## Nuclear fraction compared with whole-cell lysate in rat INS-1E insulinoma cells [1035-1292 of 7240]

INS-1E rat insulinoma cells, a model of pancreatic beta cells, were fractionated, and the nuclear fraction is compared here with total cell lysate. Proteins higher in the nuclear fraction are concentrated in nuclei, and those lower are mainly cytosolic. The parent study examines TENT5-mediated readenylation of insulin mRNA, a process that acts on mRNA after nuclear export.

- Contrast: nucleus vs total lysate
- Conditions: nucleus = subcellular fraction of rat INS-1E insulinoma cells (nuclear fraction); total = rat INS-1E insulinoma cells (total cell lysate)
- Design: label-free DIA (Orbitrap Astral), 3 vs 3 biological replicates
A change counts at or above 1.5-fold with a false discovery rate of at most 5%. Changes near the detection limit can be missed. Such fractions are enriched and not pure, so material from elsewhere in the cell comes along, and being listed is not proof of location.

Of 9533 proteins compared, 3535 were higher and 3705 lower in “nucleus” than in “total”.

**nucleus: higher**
- Mprip [A0A8I5ZXY0] | 9.6x, 3/3 agree, q=1e-07
- Pop1 [A0ABK0L0P8] | 9.6x, 3/3 agree, q=2e-07
- Zfp51 [A0ABK0L935] | 9.5x, 3/3 agree, q=4e-05
- Senp3 [A0A8I6AGU4] | 9.5x, 3/3 agree, q=6e-07
- Kif11 [F1MAB8] | 9.5x, 3/3 agree, q=1e-07
- Nol9 [A0A8I5YBW7] | 9.5x, 3/3 agree, q=1e-07
- Chd1 [A0A0G2K5T4] | 9.5x, 3/3 agree, q=3e-07
- Efna5 [G3V989] | 9.5x, 3/3 agree, q=5e-07
- Gnl3 [Q811S9] | 9.5x, 3/3 agree, q=2e-07
- Det1 [F7EXD0] | 9.5x, 3/3 agree, q=3e-07
- Acin1 [E9PST5] | 9.5x, 3/3 agree, q=1e-07
- Tcf20 [A0A8I5YBI4] | 9.4x, 3/3 agree, q=5e-07
- Rmnd1 [A0A8I6ALC7] | 9.4x, 3/3 agree, q=1e-07
- Brix1 [Q4QQT6] | 9.4x, 3/3 agree, q=3e-07
- Hnrnpf [Q794E4] | 9.4x, 3/3 agree, q=1e-07
- Jcad [F1M6T3] | 9.4x, 3/3 agree, q=5e-07
- Kdm7a [A0A8I6AQU2] | 9.3x, 3/3 agree, q=3e-07
- Immt [A0A140TAG5] | 9.3x, 3/3 agree, q=1e-07
- Ddx24 [A0A8I6AFW4] | 9.3x, 3/3 agree, q=2e-07
- Zcchc9 [A0A0G2K555] | 9.3x, 3/3 agree, q=2e-07
- Mt-nd1 [P03889] | 9.3x, 3/3 agree, q=1e-07
- Traf2 [B5DFH7] | 9.3x, 3/3 agree, q=1e-07
- Stag1 [A0A8I6ADB5] | 9.3x, 3/3 agree, q=2e-07
- Prpf6 [A0A8I6AVE4] | 9.3x, 3/3 agree, q=2e-07
- Mki67 [A0ABK0LEZ5] | 9.3x, 3/3 agree, q=1e-07
- Prox1 [A0A8I6A8R7] | 9.3x, 3/3 agree, q=2e-07
- Mdm1 [Q5PQN4] | 9.3x, 3/3 agree, q=4e-06
- A0ABK0LWS0 – Essential MCU regulator, mitochondrial | 9.3x, 3/3 agree, q=0.0003
- Kif14 [D3ZE01] | 9.3x, 3/3 agree, q=1e-07
- Ndufv2 [P19234] | 9.2x, 3/3 agree, q=3e-05
- Myef2 [A0A0G2K402] | 9.2x, 3/3 agree, q=1e-07
- Nat10 [D4AEB4] | 9.2x, 3/3 agree, q=5e-07
- Ddx3y [A0A0G2K9N3] | 9.2x, 3/3 agree, q=3e-07
- Zfp326 [A0A096MKE5] | 9.2x, 3/3 agree, q=7e-07
- Las1l [A0A096MJM8] | 9.2x, 3/3 agree, q=2e-07
- LOC120095871 [A0A8I6GKU8] | 9.2x, 3/3 agree, q=9e-07
- Zfp715 [F1M700] | 9.2x, 3/3 agree, q=5e-06
- Kpna5 [Q56R16] | 9.2x, 3/3 agree, q=2e-07
- Cntrob [B2BKY8] | 9.1x, 3/3 agree, q=7e-07
- Ntm [A0A8I6AE09] | 9.1x, 3/3 agree, q=1e-06
- C15h14orf93 [D4AB71] | 9.1x, 3/3 agree, q=2e-06
- Setd2 [A0A8I6AUV5] | 9.1x, 3/3 agree, q=4e-07
- Brpf3 [A0A8I6AAK8] | 9.1x, 3/3 agree, q=2e-07
- Zfp788 [D4ACK9] | 9.1x, 3/3 agree, q=3e-06
- Spen [A0ABK0LDP2] | 9.1x, 3/3 agree, q=3e-07
- Zfp9 [B2GV60] | 9.1x, 3/3 agree, q=2e-06
- Zfp280c [A0ABK0M1E7] | 9.1x, 3/3 agree, q=7e-07
- Cenpo [A0A8I6A3Y0] | 9x, 3/3 agree, q=5e-07
- Rbfox2 [A1A5R1] | 9x, 3/3 agree, q=2e-07
- Nipbl [A0A0G2K0J4] | 9x, 3/3 agree, q=6e-07
- Samm50 [Q6AXV4] | 9x, 3/3 agree, q=1e-07
- Nom1 [A0A8I6AUC8] | 9x, 3/3 agree, q=3e-07
- Adarb2 [P97616] | 9x, 3/3 agree, q=7e-07
- Pphln1 [A0A8I6B6J6] | 9x, 3/3 agree, q=1e-07
- Arhgef11 [A0A8I6AAM2] | 9x, 3/3 agree, q=1e-07
- Pum3 [Q562C7] | 9x, 3/3 agree, q=2e-07
- Sptan1 [A0A0G2JTH0] | 9x, 3/3 agree, q=4e-05
- Ciz1 [A0A8I5ZW18] | 9x, 3/3 agree, q=1e-07
- Kif20a [A6J2V3] | 9x, 3/3 agree, q=1e-07
- Scrt1 [D4A919] | 9x, 3/3 agree, q=1e-06
- Srsf10 [A0A8I6A795] | 9x, 3/3 agree, q=1e-07
- Bckdk [Q00972] | 9x, 3/3 agree, q=3e-07
- Elavl1 [B5DF91] | 9x, 3/3 agree, q=3e-07
- Zfp53 [D3ZN28] | 9x, 3/3 agree, q=4e-07
- Snrnp27 [D3ZR17] | 8.9x, 3/3 agree, q=2e-07
- Nono [Q5FVM4] | 8.9x, 3/3 agree, q=4e-07
- Eed [A0A8J8YPE2] | 8.9x, 3/3 agree, q=3e-07
- Kdm5b [A0A0G2K3N6] | 8.9x, 3/3 agree, q=1e-07
- Zbtb43 [F7EZI5] | 8.9x, 3/3 agree, q=3e-07
- Zfp334 [D3ZDM8] | 8.9x, 3/3 agree, q=1e-06
- Rnps1 [Q6AYK1] | 8.9x, 3/3 agree, q=2e-07
- Cenpl [A0ABK0M6D2] | 8.9x, 3/3 agree, q=1e-06
- Sipa1l2 [A0A8I6G2L5] | 8.9x, 3/3 agree, q=1e-07
- Sptbn1 [A0ABK0L8D0] | 8.9x, 3/3 agree, q=1e-07
- Mtcl1 [A0A8I6AVZ7] | 8.9x, 3/3 agree, q=1e-06
- Sorbs1 [F1M820] | 8.9x, 3/3 agree, q=1e-07
- Ikzf5 [D3ZBK4] | 8.9x, 3/3 agree, q=2e-07
- Zmym5 [D3ZPX0] | 8.9x, 3/3 agree, q=4e-07
- Cstf3 [F1M4W7] | 8.9x, 3/3 agree, q=1e-07
- Gnaz [P19627] | 8.8x, 3/3 agree, q=2e-07
- Moxd1 [A0ABK0LIP5] | 8.8x, 3/3 agree, q=2e-06
- ENSRNOG00000065506 [A0A8I6A0S2] | 8.8x, 3/3 agree, q=9e-07
- Rbm28 [D4A5K7] | 8.8x, 3/3 agree, q=1e-07
- Fam169a [A0A8I6G2A6] | 8.8x, 3/3 agree, q=2e-07
- Nkd2 [D4A182] | 8.8x, 3/3 agree, q=5e-05
- Mau2 [D3Z8G8] | 8.8x, 3/3 agree, q=2e-07
- Sptbn2 [Q9QWN8] | 8.8x, 3/3 agree, q=1e-07
- Cox6a1 [P10818] | 8.8x, 3/3 agree, q=8e-06
- Rbbp4 [D4A250] | 8.8x, 3/3 agree, q=1e-05
- Taf1d [Q5M948] | 8.8x, 3/3 agree, q=0.0003
- Htra2 [B0BNB9] | 8.7x, 3/3 agree, q=2e-07
- Iglon5 [A0ABK0LA63] | 8.7x, 3/3 agree, q=4e-07
- Nop2 [D4ACW1] | 8.7x, 3/3 agree, q=1e-07
- Srrm2 [A0A8I6A2Y2] | 8.7x, 3/3 agree, q=3e-07
- Zfp780b [A0A8I5ZLT8] | 8.7x, 3/3 agree, q=2e-06
- Dnajc11 [A6IUF7] | 8.7x, 3/3 agree, q=3e-07
- Actn4 [Q9QXQ0] | 8.7x, 3/3 agree, q=1e-07
- Ndufs3 [D3ZG43] | 8.7x, 3/3 agree, q=1e-07
- Zfp518b [D4ABC6] | 8.7x, 3/3 agree, q=4e-07
- Mt-nd5 [P11661] | 8.7x, 3/3 agree, q=1e-07
- Coro1c [G3V624] | 8.7x, 3/3 agree, q=2e-07
- Epb41 [A0A8I5Y1T6] | 8.7x, 3/3 agree, q=1e-07
- Mylk [D3ZFU9] | 8.6x, 3/3 agree, q=2e-07
- Atrx [A0A8I6GFB1] | 8.6x, 3/3 agree, q=6e-07
- Neurod2 [A0A8I6A9H9] | 8.6x, 3/3 agree, q=6e-07
- Snph [A0A8L2Q5Z5] | 8.6x, 3/3 agree, q=2e-07
- Rflnb [Q6AXS9] | 8.6x, 3/3 agree, q=7e-06
- Mad2l1bp [A6JIT6] | 8.6x, 3/3 agree, q=3e-07
- Add1 [D3ZZ99] | 8.6x, 3/3 agree, q=3e-07
- Sp110 [Q3KRF1] | 8.6x, 3/3 agree, q=2e-07
- Tjp3 [D3Z8G7] | 8.6x, 3/3 agree, q=3e-07
- Homer2 [O88801] | 8.6x, 3/3 agree, q=1e-07
- Negr1 [Q9Z0J8] | 8.6x, 3/3 agree, q=6e-07
- Brd1 [D3ZUW8] | 8.6x, 3/3 agree, q=1e-07
- Pdpr [D3ZXA6] | 8.6x, 3/3 agree, q=2e-07
- Utp25 [Q5M9G7] | 8.6x, 3/3 agree, q=5e-07
- ENSRNOG00000066838 [A0A8I6AEB5] | 8.5x, 3/3 agree, q=7e-06
- Bms1 [A0A096MJ94] | 8.5x, 3/3 agree, q=2e-07
- Pag1 [Q9JM80] | 8.5x, 3/3 agree, q=3e-05
- Mrs2 [Q9ET09] | 8.5x, 3/3 agree, q=1e-07
- Uqcrc1 [Q68FY0] | 8.5x, 3/3 agree, q=2e-07
- Fbl [P22509] | 8.5x, 3/3 agree, q=2e-07
- Uqcrc2 [P32551] | 8.5x, 3/3 agree, q=1e-07
- Rpl7l1 [D4A1K2] | 8.5x, 3/3 agree, q=5e-07
- Rexo4 [F7ESM1] | 8.5x, 3/3 agree, q=3e-06
- Rtn4rl2 [Q80WD1] | 8.4x, 3/3 agree, q=2e-05
- Rbm4b [Q64LC9] | 8.4x, 3/3 agree, q=2e-07
- ENSRNOG00000063185 [A0A8I6G2V8] | 8.4x, 3/3 agree, q=1e-05
- Nrde2 [D3ZDR9] | 8.4x, 3/3 agree, q=1e-06

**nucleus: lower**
- Psmb7 [Q9JHW0] | 14x, 3/3 agree, q=4e-07
- Psmb6 [P28073] | 14x, 3/3 agree, q=1e-06
- Anxa10 [A0ABK0L9T9] | 14x, 3/3 agree, q=2e-07
- Vps25 [P0C0A1] | 14x, 3/3 agree, q=2e-06
- Lancl1 [Q9QX69] | 14x, 3/3 agree, q=1e-07
- Crip2 [P36201] | 14x, 2/2 agree, q=2e-05
- Farsb [Q68FT7] | 14x, 3/3 agree, q=3e-07
- Rida [P52759] | 14x, 2/2 agree, q=3e-05
- Anxa7 [A0A8I6A9P3] | 14x, 3/3 agree, q=3e-06
- Tbce [Q5FVQ9] | 14x, 2/2 agree, q=6e-07
- Pcp4 [P63055] | 14x, 2/2 agree, q=5e-06
- Ahsa1 [B0BN63] | 14x, 3/3 agree, q=2e-07
- Mthfd1 [P27653] | 14x, 3/3 agree, q=4e-07
- Nubp2 [Q68FS1] | 14x, 3/3 agree, q=6e-07
- Psmb3 [P40112] | 14x, 3/3 agree, q=1e-07
- Psma3 [P18422] | 14x, 3/3 agree, q=1e-07
- Ptpn6 [A0A0G2K163] | 14x, 3/3 agree, q=2e-07
- Pef1 [Q641Z8] | 14x, 2/2 agree, q=6e-05
- Aldh16a1 [Q3T1L0] | 14x, 3/3 agree, q=1e-07
- Memo1 [Q4QQR9] | 14x, 3/3 agree, q=3e-07
- Zc2hc1a [A0A8I5ZMS7] | 14x, 2/2 agree, q=8e-07
- Phactr4 [A0A8I6AJP4] | 14x, 3/3 agree, q=3e-06
- Ctps2 [Q5U2N0] | 14x, 3/3 agree, q=3e-07
- Efl1 [D3ZXJ5] | 14x, 3/3 agree, q=1e-06
- Mix23 [A0A8I5ZWL7] | 14x, 3/3 agree, q=2e-06
- Cops4 [Q68FS2] | 14x, 3/3 agree, q=1e-07
- Ttll12 [D4A1Q9] | 14x, 3/3 agree, q=0.0001
- Paics [P51583] | 14x, 3/3 agree, q=2e-07
- Naa50 [D4A5Y6] | 14x, 3/3 agree, q=4e-07
- Limd2 [A0A8I5YCL6] | 14x, 3/3 agree, q=2e-07
- Isoc1 [F2Z3T7] | 14x, 3/3 agree, q=1e-07
- Anxa6 [A0A8I5ZMD4] | 13x, 3/3 agree, q=3e-06
- Pfdn1 [A0A8I6A4I0] | 13x, 3/3 agree, q=2e-07
- Thumpd1 [Q5M943] | 13x, 3/3 agree, q=1e-07
- Ciapin1 [A0ABK0L8M8] | 13x, 3/3 agree, q=1e-05
- Ppp2r2a [P36876] | 13x, 3/3 agree, q=1e-07
- Comt [P22734] | 13x, 3/3 agree, q=1e-07
- Cyct [P10715] | 13x, 3/3 agree, q=4e-07
- Ankfy1 [A0A8I5Y6Q8] | 13x, 3/3 agree, q=4e-07
- Gsr [A0A8I6A0A3] | 13x, 3/3 agree, q=2e-07
- Stk38 [G3V9Q4] | 13x, 3/3 agree, q=1e-07
- Gps1 [P97834] | 13x, 3/3 agree, q=1e-07
- Capn2 [Q07009] | 13x, 3/3 agree, q=3e-05
- Snx5 [B1H267] | 13x, 3/3 agree, q=2e-07
- Fntb [Q02293] | 13x, 3/3 agree, q=1e-06
- Map2k4 [A0A8I5ZS39] | 13x, 3/3 agree, q=5e-06
- Psma2 [P17220] | 13x, 3/3 agree, q=2e-07
- Cops7a [A0A8I5ZU93] | 13x, 3/3 agree, q=1e-07
- Mtmr9 [A6K6G4] | 13x, 3/3 agree, q=2e-06
- Rps6kb1 [P67999] | 13x, 2/2 agree, q=0.0002
- Rwdd1 [Q99ND9] | 13x, 3/3 agree, q=1e-05
- Psma6 [P60901] | 13x, 3/3 agree, q=2e-07
- Hsp90aa1 [P82995] | 13x, 3/3 agree, q=1e-07
- Tp53rkb [D3ZCD7] | 13x, 3/3 agree, q=2e-06
- Crkl [Q5U2U2] | 13x, 3/3 agree, q=4e-07
- Snx2 [F7ENB2] | 13x, 3/3 agree, q=1e-07
- Mettl13 [A0A8I5ZV13] | 13x, 3/3 agree, q=7e-07
- Gck [P17712] | 13x, 3/3 agree, q=1e-07
- Nrbp1 [A0A8I6GDA0] | 13x, 3/3 agree, q=4e-07
- Psma7 [P48004] | 13x, 3/3 agree, q=2e-07
- Samhd1 [D3Z898] | 13x, 2/2 agree, q=8e-06
- Stat1 [F1M9D6] | 13x, 3/3 agree, q=4e-07
- Stk24 [B0LT89] | 13x, 3/3 agree, q=1e-07
- Prdx1l1 [A0A0G2K3Z9] | 13x, 3/3 agree, q=8e-07
- Psmb1 [P18421] | 13x, 3/3 agree, q=2e-07
- Ube2g1 [P62255] | 13x, 3/3 agree, q=9e-05
- Rpia [D4A7L6] | 13x, 3/3 agree, q=3e-05
- Psmd5 [G3V8G2] | 13x, 3/3 agree, q=1e-07
- Gins1 [A6KHH3] | 12x, 2/2 agree, q=0.0003
- Eif5a [Q3T1J1] | 12x, 3/3 agree, q=1e-05
- Tpd52 [A0A8I6A6K8] | 12x, 3/3 agree, q=0.0003
- Mettl26 [Q497C3] | 12x, 3/3 agree, q=8e-05
- Dars1 [P15178] | 12x, 3/3 agree, q=6e-07
- Ube2r2 [A0A8J8Y4N8] | 12x, 3/3 agree, q=2e-05
- Tpp2 [Q64560] | 12x, 3/3 agree, q=1e-07
- Csk [P32577] | 12x, 3/3 agree, q=3e-06
- Mapk3 [P21708] | 12x, 3/3 agree, q=1e-07
- Ctdp1 [A0A0G2K0J7] | 12x, 3/3 agree, q=1e-07
- Cops5 [F7EUU4] | 12x, 3/3 agree, q=3e-07
- Pbk [A1L1J7] | 12x, 3/3 agree, q=3e-07
- Ppm1a [P20650] | 12x, 3/3 agree, q=5e-07
- Amph [O08838] | 12x, 3/3 agree, q=8e-06
- Dck [G3V6E9] | 12x, 3/3 agree, q=0.0006
- Dbnl [Q9JHL4] | 12x, 3/3 agree, q=2e-07
- Cars1 [A0A8I6AVG0] | 12x, 3/3 agree, q=3e-07
- Uba5 [Q5M7A4] | 12x, 3/3 agree, q=5e-06
- Psma4 [P21670] | 12x, 3/3 agree, q=1e-07
- Prkcd [A0A140UHX0] | 12x, 3/3 agree, q=1e-07
- Atxn10 [Q9ER24] | 12x, 3/3 agree, q=2e-07
- Ola1 [A0JPJ7] | 12x, 3/3 agree, q=1e-07
- Itpk1 [A0A0G2K7L4] | 12x, 3/3 agree, q=1e-07
- Psmb2 [P40307] | 12x, 3/3 agree, q=2e-07
- Xpot [A0A8I5ZT11] | 12x, 3/3 agree, q=2e-07
- Eef1e1 [A0ABK0LXJ9] | 12x, 3/3 agree, q=3e-07
- Ublcp1 [Q5FWT7] | 12x, 3/3 agree, q=6e-07
- Cdc34 [D4A453] | 12x, 3/3 agree, q=0.001
- Ccdc6 [D4AEK9] | 12x, 3/3 agree, q=4e-07
- Gatd1 [M0R4Z8] | 12x, 3/3 agree, q=4e-07
- Rab3ip [Q62739] | 12x, 3/3 agree, q=1e-07
- Hagh [O35952] | 12x, 3/3 agree, q=6e-07
- Vps4b [A0ABK0L781] | 12x, 3/3 agree, q=1e-07
- Sgtb [Q80W98] | 12x, 2/2 agree, q=0.0007
- Map3k3 [A0A8I6A3I3] | 12x, 3/3 agree, q=1e-07
- Uckl1 [A0A8I6AMB1] | 12x, 3/3 agree, q=3e-07
- Wdr4 [D4A0Q3] | 12x, 2/2 agree, q=0.002
- Lypla2 [Q9QYL8] | 12x, 3/3 agree, q=2e-07
- Lrrc47 [F1LT49] | 12x, 3/3 agree, q=1e-07
- Eif2b2 [A0A8I6GEG4] | 12x, 3/3 agree, q=2e-07
- Hat1 [Q5M939] | 12x, 3/3 agree, q=5e-07
- Mtmr7 [A0A0G2K1P1] | 12x, 3/3 agree, q=2e-07
- Tax1bp3 [A0A8I6AHG0] | 12x, 3/3 agree, q=7e-06
- Plcb3 [A0A8I5ZLC4] | 12x, 3/3 agree, q=1e-07
- Glrx [Q9ESH6] | 12x, 2/2 agree, q=0.0009
- Arfgef1 [D4A631] | 12x, 3/3 agree, q=1e-07
- Bzw1 [Q6P7P5] | 12x, 3/3 agree, q=2e-07
- Hsph1 [Q66HA8] | 12x, 3/3 agree, q=1e-07
- Arhgap35 [P81128] | 12x, 3/3 agree, q=5e-07
- Tsn [A0A8J8YNL9] | 12x, 3/3 agree, q=3e-07
- Armt1 [Q6AYT5] | 12x, 2/2 agree, q=2e-05
- Igbp1 [O08836] | 12x, 3/3 agree, q=9e-06
- Camkk1 [A0ABK0L531] | 12x, 2/2 agree, q=0.0001
- Ube2h [M0R4P9] | 11x, 3/3 agree, q=2e-05
- Anxa11 [A0ABK0LL21] | 11x, 3/3 agree, q=0.0001
- Hspbap1 [Q5BKC6] | 11x, 2/2 agree, q=6e-05
- Cript [Q792Q4] | 11x, 2/2 agree, q=6e-05
- Atox1 [Q9WUC4] | 11x, 3/3 agree, q=2e-07
- Nsfl1c [O35987] | 11x, 3/3 agree, q=2e-05
- Dnaaf5 [A0ABK0LDA6] | 11x, 3/3 agree, q=2e-07
- Mvp [A0A140TAE0] | 11x, 3/3 agree, q=1e-07